## Transport and Golgi organization protein 1 homolog (Mia3) in Mus musculus (entries 1 to 190 of 381)

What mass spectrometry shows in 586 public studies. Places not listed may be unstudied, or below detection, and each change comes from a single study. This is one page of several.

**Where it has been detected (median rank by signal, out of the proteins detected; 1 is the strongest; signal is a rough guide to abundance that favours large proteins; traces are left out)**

* colon epithelium (Mus musculus with Citrobacter rodentium); no. 62 of 6300 (1 study)
* Th17 cells; no. 130 of 6000 (1 study)
* NSC-34 cells; no. 140 of 6300 (1 study)
* sublingual gland; no. 120 of 3900 (1 study)
* ML-1 cells; no. 200 of 7000 (1 study)
* MH22a cells; no. 210 of 6300 (1 study)
* B16 cells; no. 210 of 5600 (1 study)
* MIN6 cells; no. 230 of 5600 (2 studies, 97 to 360)
* colon epithelial cells; no. 210 of 4700 (5 studies, 110 to 2300)
* lacrimal gland; no. 140 of 1500 (1 study)
* B16-F10 cells; no. 320 of 7400 (1 study)
* embryo head; no. 330 of 7400 (1 study)
* E0771 cells; no. 380 of 6000 (1 study)
* diaphragm; no. 430 of 6100 (1 study)
* submandibular gland; no. 370 of 3900 (1 study)
* gastric epithelial cells; no. 400 of 4400 (1 study)
* skin fibroblasts; no. 460 of 5400 (1 study)
* lung fibroblasts; no. 560 of 7100 (1 study)
* sperm; no. 470 of 4600 (2 studies, 380 to 560)
* pancreatic islets; no. 570 of 5700 (6 studies, 120 to 1000)
* forebrain; no. 660 of 7600 (1 study)
* KP-1 cells; no. 480 of 3600 (1 study)
* LLC cells; no. 580 of 5500 (1 study)
* proximal colon; no. 620 of 5900 (1 study)
* cortical astrocytes; no. 660 of 6500 (1 study)
* lymph node T cells; no. 710 of 7000 (1 study)
* mini-oocytes; no. 700 of 6000 (1 study)
* N9 microglia; no. 770 of 6300 (1 study)
* round spermatids; no. 770 of 6100 (2 studies, 650 to 880)
* KPK cells; no. 600 of 3700 (1 study)
* forebrain excitatory neurons; no. 700 of 4700 (1 study)
* liver sinusoidal endothelial cells; no. 870 of 6500 (1 study)
* distal colon; no. 900 of 6000 (1 study)
* MutuDC cells; no. 970 of 6400 (1 study)
* large intestine; no. 1000 of 7300 (1 study)
* Paneth cells (Mus musculus with Salmonella enterica); no. 870 of 4600 (1 study)
* cortical GFP-negative cells; no. 900 of 4700 (1 study)
* thalamus; no. 1300 of 8800 (1 study)
* spinal cord neural stem cells; no. 1000 of 5400 (1 study)
* activated CD4+ T cells; no. 940 of 4600 (2 studies, 770 to 1100)
* Neuro-2a cells; no. 1200 of 6900 (3 studies, 200 to 1400)
* primary neurons; no. 1300 of 9200 (1 study)
* Th2 cells; no. 1200 of 7200 (2 studies, 680 to 1700)
* B cells; no. 1100 of 6000 (3 studies, 380 to 3000)
* Paneth cells; no. 970 of 4600 (1 study)
* alveolar type 2 cells; no. 880 of 3700 (1 study)
* intestine; no. 1300 of 7600 (3 studies, 1000 to 1700)
* hepatocytes; no. 910 of 3900 (5 studies, 120 to 1300)
* glomeruli; no. 1400 of 9700 (1 study)
* liver; no. 1000 of 4800 (86 studies, middle half 550 to 1400)
* primary hepatocytes; no. 1000 of 4900 (2 studies, 620 to 1500)
* calvarial osteoblasts; no. 1000 of 4800 (1 study)
* pancreas; no. 1300 of 7000 (3 studies, 250 to 1500)
* Purkinje cells; no. 780 of 2600 (1 study)
* podocytes; no. 1200 of 5500 (2 studies, 1100 to 1200)
* ileum; no. 1200 of 6100 (1 study)
* fibroblasts; no. 1300 of 6400 (2 studies, 270 to 2300)
* intestinal crypts; no. 990 of 3800 (2 studies, 880 to 1100)
* intestinal epithelial cells; no. 1400 of 7300 (1 study)
* spinal cord stem cell cultures; no. 1200 of 4900 (1 study)
* hepatoma cells; no. 1600 of 8600 (1 study)
* heart left ventricle; no. 1200 of 4700 (2 studies, 790 to 1500)
* cerebral microvessels; no. 840 of 2300 (1 study)
* blood basophils; no. 1100 of 3700 (1 study)
* posterior presomitic mesoderm; no. 1600 of 7400 (1 study)
* glomerular endothelial cells; no. 1200 of 4000 (1 study)
* J774A.1 cells; no. 1500 of 5900 (1 study)
* oocytes; no. 1300 of 4700 (2 studies, 440 to 2200)
* pericytes; no. 1400 of 5000 (1 study)
* bone marrow inflammatory monocytes; no. 1600 of 6700 (1 study)
* liver endothelial cells; no. 1200 of 4100 (1 study)
* mesangial cells; no. 1200 of 3500 (1 study)
* cultured hippocampal neurons; no. 1300 of 4400 (1 study)
* testis; no. 1500 of 5500 (8 studies, middle half 720 to 2200)
* anterior presomitic mesoderm; no. 1800 of 7500 (1 study)
* naive CD4+ T cells; no. 1300 of 4200 (2 studies, 680 to 2000)
* aorta; no. 1400 of 4800 (1 study)
* cecal submucosal edema; no. 940 of 2100 (1 study)
* bone marrow monocytes; no. 1300 of 4100 (1 study)
* tenocytes; no. 1600 of 6200 (1 study)
* embryonic fibroblasts; no. 1700 of 6400 (23 studies, middle half 1200 to 2100)
* NIH-3T3 cells; no. 1500 of 4900 (7 studies, 800 to 2400)
* intestinal crypt (Paneth cell-enriched); no. 670 of 1000 (1 study)
* MEF cells; no. 1500 of 5100 (1 study)
* cortical neurons; no. 1600 of 5800 (6 studies, 89 to 2700)
* kidney glomerulus; no. 2000 of 8800 (1 study)
* spermatogonia; no. 1700 of 5900 (2 studies, 1500 to 1900)
* mammary xenograft tumor (Homo sapiens with Mus musculus); no. 2000 of 8100 (1 study)
* LM3 cells; no. 1700 of 5800 (1 study)
* T cells; no. 1700 of 6100 (3 studies, 1300 to 3300)
* stomach; no. 2000 of 7700 (3 studies, 1500 to 2900)
* somites; no. 2000 of 7500 (1 study)
* sciatic nerve; no. 1900 of 7000 (3 studies, 1600 to 3200)
* epididymal white adipose tissue; no. 1600 of 4800 (5 studies, 890 to 2500)
* cerebrospinal fluid; no. 1000 of 1900 (3 studies, 940 to 1100)
* prefrontal cortex; no. 1800 of 5600 (4 studies, 1600 to 2400)
* neural stem cells; no. 1500 of 4000 (3 studies, 1300 to 1900)
* intestinal organoids; no. 1600 of 4600 (3 studies, 1400 to 3400)
* C2C12 cells; no. 1900 of 6100 (2 studies, 1200 to 2500)
* lung neutrophils; no. 1500 of 4000 (2 studies, 1300 to 1800)
* BMA3.1A7 cells; no. 1800 of 5500 (1 study)
* mast cells; no. 2000 of 6600 (1 study)
* spermatocytes; no. 2000 of 7000 (1 study)
* back skin; no. 1500 of 3600 (1 study)
* lens; no. 1400 of 3100 (2 studies, 1200 to 1600)
* gonadal adipose tissue; no. 2000 of 6400 (1 study)
* heart; no. 1600 of 4300 (20 studies, middle half 1300 to 2400)
* head; no. 1900 of 5800 (1 study)
* cancer-associated fibroblasts; no. 1900 of 5500 (1 study)
* bone marrow-derived macrophages; no. 2000 of 6200 (8 studies, middle half 1000 to 3300)
* full-grown oocytes; no. 1500 of 3800 (2 studies, 970 to 2100)
* Y1 cells; no. 1500 of 3400 (1 study)
* blood progenitor cells; no. 2300 of 8300 (1 study)
* spleen B cells; no. 2000 of 5900 (2 studies, 1800 to 2200)
* RIL-175 cells; no. 1100 of 1900 (1 study)
* cytotoxic T cells; no. 2100 of 6600 (5 studies, 1900 to 2700)
* MPC3 cells; no. 1300 of 2500 (1 study)
* natural killer cells; no. 1800 of 4600 (1 study)
* dorsal root ganglion; no. 2300 of 7900 (3 studies, 260 to 2500)
* brain; no. 2100 of 6000 (28 studies, middle half 1200 to 3500)
* Pfa1 embryonic fibroblasts; no. 1200 of 1900 (1 study)
* muscle; no. 1600 of 3500 (2 studies, 1600 to 1700)
* cardiac outflow tract; no. 2200 of 6200 (1 study)
* kidney tubules; no. 2100 of 6100 (2 studies, 1100 to 3100)
* AML cells; no. 2100 of 5600 (1 study)
* Ba/F3 cells; no. 2000 of 5300 (2 studies, 1700 to 2300)
* cardiomyocytes; no. 2100 of 5800 (2 studies, 830 to 3400)
* subcutaneous white adipose tissue; no. 2300 of 7100 (2 studies, 2000 to 2700)
* mIMCD-3 cells; no. 2000 of 5100 (2 studies, 1600 to 2300)
* aortic arch; no. 1200 of 1700 (1 study)
* pulmonary artery smooth muscle cells; no. 1300 of 2200 (1 study)
* thymus; no. 2500 of 7800 (3 studies, 1800 to 2600)
* colon; no. 1700 of 3400 (11 studies, middle half 1400 to 1900)
* ovary; no. 2400 of 6900 (2 studies, 1700 to 3100)
* RAW264.7 cells; no. 2000 of 4900 (3 studies, 340 to 2400)
* cortical thymic epithelial cells; no. 1600 of 2900 (1 study)
* small intestine; no. 2200 of 6000 (2 studies, 1500 to 3000)
* spleen; no. 2400 of 7000 (10 studies, middle half 1400 to 3600)
* activated splenocytes; no. 2100 of 5000 (1 study)
* abscess interface (Mus musculus with Staphylococcus aureus); no. 1400 of 2200 (1 study)
* muscle-tendon junction; no. 1700 of 3400 (1 study)
* mixed forebrain culture; no. 1700 of 3300 (1 study)
* IMG microglial cells; no. 2600 of 7700 (2 studies, 2100 to 3100)
* colon (Mus musculus with Citrobacter rodentium); no. 2000 of 4700 (1 study)
* pancreatic cancer cells; no. 2500 of 7100 (1 study)
* primary myoblasts; no. 2100 of 5000 (2 studies, 1100 to 3100)
* AML12 cells; no. 2200 of 5600 (2 studies, 1200 to 3300)
* CD8+ T cells; no. 2400 of 6700 (11 studies, middle half 1600 to 3700)
* prostate; no. 1700 of 3100 (2 studies, 1500 to 1800)
* 3T3-L1 adipocytes; no. 1600 of 3000 (1 study)
* embryo; no. 2200 of 5400 (2 studies, 1900 to 2500)
* hippocampal CA pyramidal cell layer; no. 1900 of 3800 (1 study)
* bone marrow-derived dendritic cells; no. 1600 of 2900 (2 studies, 1600 to 1700)
* macrophages; no. 2200 of 5500 (2 studies, 1900 to 2600)
* peritoneal macrophages; no. 2500 of 6800 (1 study)
* NCU10K cells; no. 1800 of 3600 (1 study)
* cerebellum; no. 2400 of 6000 (7 studies, 2100 to 3100)
* activated B cells; no. 2700 of 7800 (2 studies, 2200 to 3100)
* spinal cord macrophages; no. 2800 of 8400 (1 study)
* kidney; no. 2300 of 5800 (18 studies, middle half 1700 to 3000)
* cerebral cortex; no. 2500 of 6600 (9 studies, middle half 2200 to 2800)
* left atrium; no. 2300 of 5300 (2 studies, 1700 to 2800)
* Pfa1 cells; no. 2000 of 4100 (1 study)
* neural retina; no. 2500 of 6200 (2 studies, 1300 to 3700)
* CGR8 cells; no. 2400 of 6000 (1 study)
* CLU177 cells; no. 2000 of 4100 (1 study)
* lung adenocarcinoma cells; no. 2300 of 5500 (1 study)
* right ventricle; no. 2200 of 4900 (3 studies, 1800 to 2600)
* astrocytes; no. 2600 of 6800 (2 studies, 2000 to 3200)
* subcutaneous adipose tissue; no. 2900 of 8700 (1 study)
* striatum; no. 2700 of 7200 (4 studies, 870 to 3900)
* pancreatic epithelial cells; no. 2400 of 5400 (1 study)
* tendon; no. 1900 of 3600 (1 study)
* dentate gyrus granule cell layer; no. 2000 of 3700 (1 study)
* hippocampal neurons; no. 2800 of 7300 (2 studies, 2700 to 2800)
* olfactory bulb; no. 2300 of 5200 (2 studies, 1800 to 2800)
* gastruloids; no. 2300 of 5000 (1 study)
* right atrium; no. 2400 of 5500 (2 studies, 1800 to 3100)
* cecum; no. 2100 of 4200 (1 study)
* liver-recruited macrophages; no. 2200 of 4600 (1 study)
* bEnd.3 cells; no. 2400 of 5300 (2 studies, 1700 to 3200)
* cortex; no. 2700 of 6700 (1 study)
* preosteoclasts; no. 2500 of 5600 (1 study)
* femur; no. 2600 of 6200 (1 study)
* naive CD8+ T cells; no. 2300 of 4700 (2 studies, 1900 to 2700)
* Hoxb8 progenitor cells; no. 2300 of 4800 (1 study)
* lung; no. 2600 of 5700 (18 studies, middle half 1800 to 2900)
* thoracic aorta; no. 3100 of 7900 (1 study)
* retina; no. 2400 of 4800 (7 studies, 490 to 3000)
* fetal liver HSPCs; no. 2100 of 3800 (1 study)